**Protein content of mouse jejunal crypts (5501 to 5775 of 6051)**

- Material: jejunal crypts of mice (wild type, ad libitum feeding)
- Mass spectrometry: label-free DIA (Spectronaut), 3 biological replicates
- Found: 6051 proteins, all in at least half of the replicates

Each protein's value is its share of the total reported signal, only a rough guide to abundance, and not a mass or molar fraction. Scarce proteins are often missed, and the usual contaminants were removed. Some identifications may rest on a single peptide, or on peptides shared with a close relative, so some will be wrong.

- Ikbkb, Inhibitor of nuclear factor kappa-B kinase subunit beta: 8.8 ppm
- S100a1, Protein S100-A1: 8.8 ppm
- Arhgap26, Rho GTPase-activating protein 26: 8.7 ppm
- Pigx, GPI alpha-1,4-mannosyltransferase I, stabilizing subunit: 8.7 ppm
- Dmac2, Distal membrane-arm assembly complex protein 2: 8.7 ppm
- Gpkow, G-patch domain and KOW motifs-containing protein: 8.7 ppm
- Cul4b, Cullin-4B: 8.7 ppm
- Cyth2, Cytohesin-2: 8.7 ppm
- Cdx1, Homeobox protein CDX-1: 8.7 ppm
- Ube2o, (E3-independent) E2 ubiquitin-conjugating enzyme UBE2O: 8.7 ppm
- Polr3h, DNA-directed RNA polymerase III subunit RPC8: 8.7 ppm
- Pgap4, GPI-N-acetylgalactosamine transferase PGAP4: 8.7 ppm
- Ankrd28, Serine/threonine-protein phosphatase 6 regulatory ankyrin repeat subunit A: 8.6 ppm
- Sp100, Nuclear autoantigen Sp-100: 8.6 ppm
- Ipo8, Importin-8: 8.6 ppm
- Camlg, Guided entry of tail-anchored proteins factor CAMLG: 8.6 ppm
- Cmpk2, UMP-CMP kinase 2, mitochondrial: 8.6 ppm
- Gemin2, Gem-associated protein 2: 8.6 ppm
- Pik3r1, Phosphatidylinositol 3-kinase regulatory subunit alpha: 8.6 ppm
- Ints10, Integrator complex subunit 10: 8.5 ppm
- Tab1, TGF-beta-activated kinase 1 and MAP3K7-binding protein 1: 8.5 ppm
- Nr2c2ap, Nuclear receptor 2C2-associated protein: 8.5 ppm
- Ccdc90b, Coiled-coil domain-containing protein 90B, mitochondrial: 8.5 ppm
- Ppp1r11, E3 ubiquitin-protein ligase PPP1R11: 8.5 ppm
- Prkacb, cAMP-dependent protein kinase catalytic subunit beta: 8.5 ppm
- Rpusd2, Pseudouridylate synthase RPUSD2: 8.5 ppm
- Eri3, ERI1 exoribonuclease 3: 8.5 ppm
- Esf1, ESF1 homolog: 8.5 ppm
- Faim, Fas apoptotic inhibitory molecule 1: 8.5 ppm
- Lypd8, Ly6/PLAUR domain-containing protein 8: 8.5 ppm
- Bin1, Myc box-dependent-interacting protein 1: 8.5 ppm
- Med17, Mediator of RNA polymerase II transcription subunit 17: 8.4 ppm
- Tnfaip8l3, Tumor necrosis factor alpha-induced protein 8-like protein 3: 8.4 ppm
- Phf14, PHD finger protein 14: 8.4 ppm
- Hacl1, 2-hydroxyacyl-CoA lyase 1: 8.4 ppm
- Ehbp1l1, EH domain-binding protein 1-like protein 1: 8.4 ppm
- Sik3, Serine/threonine-protein kinase SIK3: 8.4 ppm
- Arv1, Protein ARV1: 8.4 ppm
- Prkcz, Protein kinase C zeta type: 8.4 ppm
- Mapkapk3, MAP kinase-activated protein kinase 3: 8.4 ppm
- Ptpn18, Tyrosine-protein phosphatase non-receptor type 18: 8.4 ppm
- Plcb1, 1-phosphatidylinositol 4,5-bisphosphate phosphodiesterase beta-1: 8.3 ppm
- Spats2, Spermatogenesis-associated serine-rich protein 2: 8.3 ppm
- Trim56, E3 ubiquitin-protein ligase TRIM56: 8.3 ppm
- Fgr, Tyrosine-protein kinase Fgr: 8.3 ppm
- Gpr180, Integral membrane protein GPR180: 8.3 ppm
- Sipa1l1, Signal-induced proliferation-associated 1-like protein 1: 8.3 ppm
- Ngef, Ephexin-1: 8.2 ppm
- Nlrc4, NLR family CARD domain-containing protein 4: 8.2 ppm
- Rtf2, Replication termination factor 2: 8.2 ppm
- Dcn, Decorin: 8.2 ppm
- Ring1, E3 ubiquitin-protein ligase RING1: 8.2 ppm
- Mettl17, Ribosome assembly protein METTL17, mitochondrial: 8.2 ppm
- Tex10, Testis-expressed protein 10: 8.2 ppm
- Glrx2, Glutaredoxin-2, mitochondrial: 8.1 ppm
- Itpr2, Inositol 1,4,5-trisphosphate-gated calcium channel ITPR2: 8.1 ppm
- Pole, DNA polymerase epsilon catalytic subunit A: 8.1 ppm
- Terf2, Telomeric repeat-binding factor 2: 8.1 ppm
- H2-DMb1, Class II histocompatibility antigen, M beta 1 chain: 8.1 ppm
- Atg16l1, Autophagy-related protein 16-1: 8.1 ppm
- Dnlz, DNL-type zinc finger protein: 8.1 ppm
- Rsrp1, Arginine/serine-rich protein 1: 8.1 ppm
- Caap1, Caspase activity and apoptosis inhibitor 1: 8.1 ppm
- Nsmce2, E3 SUMO-protein ligase NSE2: 8.1 ppm
- Abcd4, Lysosomal cobalamin transporter ABCD4: 8.1 ppm
- Alg12, Dol-P-Man:Man(7)GlcNAc(2)-PP-Dol alpha-1,6-mannosyltransferase: 8 ppm
- Naa38, N-alpha-acetyltransferase 38, NatC auxiliary subunit: 8 ppm
- Clasp1, CLIP-associating protein 1: 8 ppm
- Tbc1d17, TBC1 domain family member 17: 8 ppm
- P01819, Ig heavy chain V region MOPC 141: 8 ppm
- Lipa, Lysosomal acid lipase/cholesteryl ester hydrolase: 8 ppm
- Myo9b, Unconventional myosin-IXb: 8 ppm
- Dock2, Dedicator of cytokinesis protein 2: 8 ppm
- Sfr1, Swi5-dependent recombination DNA repair protein 1 homolog: 7.9 ppm
- Stat5b, Signal transducer and activator of transcription 5B: 7.9 ppm
- Tefm, Transcription elongation factor, mitochondrial: 7.9 ppm
- Ikbke, Inhibitor of nuclear factor kappa-B kinase subunit epsilon: 7.9 ppm
- Dyrk1a, Dual specificity tyrosine-phosphorylation-regulated kinase 1A: 7.9 ppm
- Myzap, Myocardial zonula adherens protein: 7.9 ppm
- Tspan7, Tetraspanin-7: 7.9 ppm
- Cemip2, Cell surface hyaluronidase: 7.9 ppm
- Bgn, Biglycan: 7.9 ppm
- Stard5, StAR-related lipid transfer protein 5: 7.8 ppm
- Kif20a, Kinesin-like protein KIF20A: 7.8 ppm
- Tmem62, Transmembrane protein 62: 7.8 ppm
- Efemp2, EGF-containing fibulin-like extracellular matrix protein 2: 7.8 ppm
- Lzts3, Leucine zipper putative tumor suppressor 3: 7.8 ppm
- Nudt7, Peroxisomal coenzyme A diphosphatase NUDT7: 7.8 ppm
- Ece1, Endothelin-converting enzyme 1: 7.8 ppm
- Chek1, Serine/threonine-protein kinase Chk1: 7.7 ppm
- Celf2, CUGBP Elav-like family member 2: 7.7 ppm
- Tle1/Tle4, Transducin-like enhancer protein 1: 7.7 ppm
- Aoc3, Amine oxidase [copper-containing] 3: 7.7 ppm
- Ate1, Arginyl-tRNA--protein transferase 1: 7.7 ppm
- Ythdc2, 3'-5' RNA helicase YTHDC2: 7.7 ppm
- Cdk7, Cyclin-dependent kinase 7: 7.7 ppm
- Arhgef18, Rho guanine nucleotide exchange factor 18: 7.7 ppm
- Sct, Secretin: 7.7 ppm
- Itga5, Integrin alpha-5: 7.6 ppm
- Cars2, Probable cysteine--tRNA ligase, mitochondrial: 7.6 ppm
- Hsd17b13, 17-beta-hydroxysteroid dehydrogenase 13: 7.6 ppm
- Taf8, Transcription initiation factor TFIID subunit 8: 7.6 ppm
- Fntb, Protein farnesyltransferase subunit beta: 7.6 ppm
- Ift20, Intraflagellar transport protein 20 homolog: 7.6 ppm
- Sdhaf1, Succinate dehydrogenase assembly factor 1, mitochondrial: 7.6 ppm
- Kcnk1, Potassium channel subfamily K member 1: 7.6 ppm
- Xpot, Exportin-T: 7.6 ppm
- Rab11fip3, Rab11 family-interacting protein 3: 7.6 ppm
- Clk3, Dual specificity protein kinase CLK3: 7.5 ppm
- Cbr3, Carbonyl reductase [NADPH] 3: 7.5 ppm
- Plekhf1, Pleckstrin homology domain-containing family F member 1: 7.5 ppm
- Cyp27a1, Sterol 26-hydroxylase, mitochondrial: 7.5 ppm
- Mmtag2, Multiple myeloma tumor-associated protein 2 homolog: 7.5 ppm
- Armh3, Armadillo-like helical domain-containing protein 3: 7.5 ppm
- Tmem168, Transmembrane protein 168: 7.5 ppm
- Ca1, Carbonic anhydrase 1: 7.5 ppm
- Mcrs1, Microspherule protein 1: 7.5 ppm
- Rasa4, Ras GTPase-activating protein 4: 7.5 ppm
- Inpp5j, Phosphatidylinositol 4,5-bisphosphate 5-phosphatase A: 7.4 ppm
- Nsrp1, Nuclear speckle splicing regulatory protein 1: 7.4 ppm
- Sharpin, Sharpin: 7.4 ppm
- Sigmar1, Sigma non-opioid intracellular receptor 1: 7.3 ppm
- Sp3, Transcription factor Sp3: 7.3 ppm
- Q5XFZ0, UPF0711 protein C18orf21 homolog: 7.3 ppm
- Slc35c2, Solute carrier family 35 member C2: 7.3 ppm
- Ccnb1, G2/mitotic-specific cyclin-B1: 7.3 ppm
- Rims1, Regulating synaptic membrane exocytosis protein 1: 7.3 ppm
- Chm, Rab proteins geranylgeranyltransferase component A 1: 7.3 ppm
- Zcchc9, Zinc finger CCHC domain-containing protein 9: 7.3 ppm
- Tomm40l, Mitochondrial import receptor subunit TOM40B: 7.3 ppm
- Fnbp4, Formin-binding protein 4: 7.3 ppm
- Ugt1a6, UDP-glucuronosyltransferase 1A6: 7.3 ppm
- Gbp3, Guanylate-binding protein 3: 7.3 ppm
- Polr3b, DNA-directed RNA polymerase III subunit RPC2: 7.2 ppm
- Glmn, Glomulin: 7.2 ppm
- Ubr5, E3 ubiquitin-protein ligase UBR5: 7.2 ppm
- Tstd3, Thiosulfate sulfurtransferase/rhodanese-like domain-containing protein 3: 7.2 ppm
- Myo1g, Unconventional myosin-Ig: 7.2 ppm
- Higd2a, HIG1 domain family member 2A: 7.2 ppm
- Xpo6, Exportin-6: 7.2 ppm
- Msto1, Protein misato homolog 1: 7.1 ppm
- Bhlha15, Class A basic helix-loop-helix protein 15: 7.1 ppm
- Rab33b, Ras-related protein Rab-33B: 7.1 ppm
- Oasl2, 2'-5'-oligoadenylate synthase-like protein 2: 7.1 ppm
- Dnph1, 5-hydroxymethyl-dUMP N-hydrolase: 7.1 ppm
- Pfkfb2, 6-phosphofructo-2-kinase/fructose-2,6-bisphosphatase 2: 7.1 ppm
- Fam118b, Protein FAM118B: 7.1 ppm
- Rps6ka4, Ribosomal protein S6 kinase alpha-4: 7.1 ppm
- Fbxw11, F-box/WD repeat-containing protein 11: 7.1 ppm
- Gpatch8, G patch domain-containing protein 8: 7.1 ppm
- Gtf2e1, General transcription factor IIE subunit 1: 7.1 ppm
- Mnat1, CDK-activating kinase assembly factor MAT1: 7 ppm
- Cldnd1, Claudin domain-containing protein 1: 7 ppm
- Vps50, Syndetin: 7 ppm
- Chka, Choline kinase alpha: 7 ppm
- Vps18, Vacuolar protein sorting-associated protein 18 homolog: 7 ppm
- Clec4a, C-type lectin domain family 4 member A: 7 ppm
- Haspin, Serine/threonine-protein kinase haspin: 7 ppm
- Zwilch, Protein zwilch homolog: 7 ppm
- Pex39, Peroxisomal biogenesis factor 39: 7 ppm
- Cdyl, Chromodomain Y-like protein: 7 ppm
- Rbmxl1, RNA binding motif protein, X-linked-like-1: 7 ppm
- Fez2, Fasciculation and elongation protein zeta-2: 6.9 ppm
- Thnsl1, Threonine synthase-like 1: 6.9 ppm
- Taf1, Transcription initiation factor TFIID subunit 1: 6.9 ppm
- Atm, Serine-protein kinase ATM: 6.9 ppm
- Tbpl1, TATA box-binding protein-like 1: 6.9 ppm
- Itih2, Inter-alpha-trypsin inhibitor heavy chain H2: 6.9 ppm
- Slc6a6, Sodium- and chloride-dependent taurine transporter: 6.9 ppm
- Vtn, Vitronectin: 6.8 ppm
- Tns4, Tensin-4: 6.8 ppm
- Enpp1, Ectonucleotide pyrophosphatase/phosphodiesterase family member 1: 6.8 ppm
- Metap1d, Methionine aminopeptidase 1D, mitochondrial: 6.8 ppm
- Cul4a, Cullin-4A: 6.8 ppm
- Parvg, Gamma-parvin: 6.8 ppm
- Fgfr1op2, FGFR1 oncogene partner 2 homolog: 6.8 ppm
- Amn, Protein amnionless: 6.8 ppm
- Pex26, Peroxisome assembly protein 26: 6.8 ppm
- Phf10, PHD finger protein 10: 6.8 ppm
- Sfrp1, Secreted frizzled-related protein 1: 6.7 ppm
- Ttc4, Tetratricopeptide repeat protein 4: 6.7 ppm
- Phc2, Polyhomeotic-like protein 2: 6.7 ppm
- Aqp4, Aquaporin-4: 6.7 ppm
- Pir, Pirin: 6.7 ppm
- Ghdc, GH3 domain-containing protein: 6.7 ppm
- Pan2, PAN2-PAN3 deadenylation complex catalytic subunit Pan2: 6.7 ppm
- Eml3, Echinoderm microtubule-associated protein-like 3: 6.6 ppm
- Med7, Mediator of RNA polymerase II transcription subunit 7: 6.6 ppm
- Snap47, Synaptosomal-associated protein 47: 6.6 ppm
- Gse1, Genetic suppressor element 1: 6.6 ppm
- Commd4, COMM domain-containing protein 4: 6.6 ppm
- Knop1, Lysine-rich nucleolar protein 1: 6.6 ppm
- Uxs1, UDP-glucuronic acid decarboxylase 1: 6.5 ppm
- Mterf4, Transcription termination factor 4, mitochondrial: 6.5 ppm
- Arl14ep, ARL14 effector protein: 6.5 ppm
- Msl1, Male-specific lethal 1 homolog: 6.5 ppm
- Ccdc61, Centrosomal protein CCDC61: 6.5 ppm
- Osbpl3, Oxysterol-binding protein-related protein 3: 6.4 ppm
- Slc2a5, Solute carrier family 2, facilitated glucose transporter member 5: 6.4 ppm
- Tbc1d1, TBC1 domain family member 1: 6.4 ppm
- Lpcat4, Lysophospholipid acyltransferase LPCAT4: 6.4 ppm
- Pomgnt2, Protein O-linked-mannose beta-1,4-N-acetylglucosaminyltransferase 2: 6.4 ppm
- Cdca7, Cell division cycle-associated protein 7: 6.4 ppm
- Tmem263, Transmembrane protein 263: 6.4 ppm
- Phax, Phosphorylated adapter RNA export protein: 6.3 ppm
- Pias1, E3 SUMO-protein ligase PIAS1: 6.3 ppm
- Slc26a3, Chloride anion exchanger: 6.3 ppm
- Armcx3, Armadillo repeat-containing X-linked protein 3: 6.3 ppm
- Igsf8, Immunoglobulin superfamily member 8: 6.3 ppm
- Cetn3, Centrin-3: 6.3 ppm
- Esr1, Estrogen receptor: 6.2 ppm
- Pik3ca, Phosphatidylinositol 4,5-bisphosphate 3-kinase catalytic subunit alpha isoform: 6.2 ppm
- Tor3a, Torsin-3A: 6.2 ppm
- Ppl, Periplakin: 6.2 ppm
- Malsu1, Mitochondrial assembly of ribosomal large subunit protein 1: 6.2 ppm
- Ptrhd1, Putative peptidyl-tRNA hydrolase PTRHD1: 6.2 ppm
- Vipr1, Vasoactive intestinal polypeptide receptor 1: 6.2 ppm
- Ttc19, Tetratricopeptide repeat protein 19, mitochondrial: 6.2 ppm
- Smarca1, SWI/SNF-related matrix-associated actin-dependent regulator of chromatin subfamily A member 1: 6.2 ppm
- Mgll, Monoglyceride lipase: 6.2 ppm
- Cbl, E3 ubiquitin-protein ligase CBL: 6.1 ppm
- Atxn10, Ataxin-10: 6.1 ppm
- Nts, Neurotensin/neuromedin N: 6.1 ppm
- Rasa3, Ras GTPase-activating protein 3: 6.1 ppm
- Trim26, Tripartite motif-containing protein 26: 6.1 ppm
- Taf7, Transcription initiation factor TFIID subunit 7: 6.1 ppm
- Kdm2b, Lysine-specific demethylase 2B: 6.1 ppm
- Eogt, EGF domain-specific O-linked N-acetylglucosamine transferase: 6.1 ppm
- Homer1, Homer protein homolog 1: 6.1 ppm
- Agfg2, Arf-GAP domain and FG repeat-containing protein 2: 6.1 ppm
- Fbxo6, F-box only protein 6: 6.1 ppm
- Lmf2, Lipase maturation factor 2: 6.1 ppm
- Lyrm7, Complex III assembly factor LYRM7: 6 ppm
- Slc29a1, Equilibrative nucleoside transporter 1: 6 ppm
- Bnip3l, BCL2/adenovirus E1B 19 kDa protein-interacting protein 3-like: 6 ppm
- Tbc1d20, TBC1 domain family member 20: 5.9 ppm
- Pgghg, Protein-glucosylgalactosylhydroxylysine glucosidase: 5.9 ppm
- Nsmce3, Non-structural maintenance of chromosomes element 3 homolog: 5.9 ppm
- Tacc2, Transforming acidic coiled-coil-containing protein 2: 5.9 ppm
- Tlk2/Tlk1, Serine/threonine-protein kinase tousled-like 2: 5.9 ppm
- Neurl3, E3 ubiquitin-protein ligase NEURL3: 5.9 ppm
- Fhip1b, FHF complex subunit HOOK-interacting protein 1B: 5.9 ppm
- Mettl15, 12S rRNA N(4)-cytidine methyltransferase METTL15: 5.9 ppm
- Ptprn2, Receptor-type tyrosine-protein phosphatase N2: 5.9 ppm
- Taok1, Serine/threonine-protein kinase TAO1: 5.9 ppm
- Timm21, Mitochondrial import inner membrane translocase subunit Tim21: 5.9 ppm
- Msl3, MSL complex subunit 3: 5.9 ppm
- Ndfip2, NEDD4 family-interacting protein 2: 5.8 ppm
- P01638, Ig kappa chain V-V region L6: 5.8 ppm
- Jund, Transcription factor JunD: 5.8 ppm
- Gimap1, GTPase IMAP family member 1: 5.8 ppm
- Mpnd, MPN domain-containing protein: 5.8 ppm
- Ccdc68, Coiled-coil domain-containing protein 68: 5.8 ppm
- Vav2, Guanine nucleotide exchange factor VAV2: 5.8 ppm
- Atp9b, Probable phospholipid-transporting ATPase IIB: 5.8 ppm
- Daam1, Disheveled-associated activator of morphogenesis 1: 5.8 ppm
- Fbxo28, F-box only protein 28: 5.8 ppm
- Riok3, Serine/threonine-protein kinase RIO3: 5.8 ppm
- Adam9, Disintegrin and metalloproteinase domain-containing protein 9: 5.7 ppm
- Mthfs, 5-formyltetrahydrofolate cyclo-ligase: 5.7 ppm
- Gtpbp3, 5-taurinomethyluridine-[tRNA] synthase subunit GTPB3, mitochondrial: 5.7 ppm
- Senp7, Sentrin-specific protease 7: 5.7 ppm
- Traf6, TNF receptor-associated factor 6: 5.7 ppm
- Hdgfl3, Hepatoma-derived growth factor-related protein 3: 5.7 ppm
- Mtmr7, Phosphatidylinositol-3-phosphate phosphatase MTMR7: 5.7 ppm
- Arap1, Arf-GAP with Rho-GAP domain, ANK repeat and PH domain-containing protein 1: 5.7 ppm
- Dgke, Diacylglycerol kinase epsilon: 5.7 ppm
- Ogfod3, 2-oxoglutarate and iron-dependent oxygenase domain-containing protein 3: 5.7 ppm
- Wdr59, GATOR2 complex protein WDR59: 5.7 ppm
- Atraid, All-trans retinoic acid-induced differentiation factor: 5.7 ppm
- Ccl25, C-C motif chemokine 25: 5.7 ppm
- Pex11g, Peroxisomal membrane protein 11C: 5.6 ppm
- Wdr45b, WD repeat domain phosphoinositide-interacting protein 3: 5.6 ppm
- Pgm2l1, Glucose 1,6-bisphosphate synthase: 5.6 ppm
- Polrmt, DNA-directed RNA polymerase, mitochondrial: 5.6 ppm